CA4, carbonic anhydrase IV, Equus caballus

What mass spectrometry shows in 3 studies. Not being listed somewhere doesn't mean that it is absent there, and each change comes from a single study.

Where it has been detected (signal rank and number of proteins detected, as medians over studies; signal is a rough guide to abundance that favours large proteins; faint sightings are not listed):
• right ventricle  rank 1500 of 4600 (1 study)
• left atrium  rank 1400 of 3100 (3 studies, 1300 to 1600)
• right atrium  rank 1800 of 4800 (1 study)
• left ventricle  rank 1900 of 3600 (2 studies, 1800 to 1900)